l(2)10685 – NOL1/NOP2/Sun domain family member 4, Drosophila melanogaster

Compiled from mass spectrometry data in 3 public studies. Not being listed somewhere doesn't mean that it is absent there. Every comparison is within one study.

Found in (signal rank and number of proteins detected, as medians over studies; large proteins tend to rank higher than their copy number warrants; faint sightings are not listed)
• larva	no. 3200 of 5000 (1 study)

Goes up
• POLγ exonuclease-deficient mtDNA mutator vs tamas wild-type control — fat body of third instar Drosophila melanogaster larvae — 7.2-fold (n=4)
• P. entomophila infection (16 h) vs uninfected — dissected guts of adult female Drosophila melanogaster — 2.1-fold (n=5)
• heterozygous atg2 mutation vs mtDNA mutator alone — whole third instar Drosophila melanogaster larvae — quantified only in mutator + atg2 (n=4)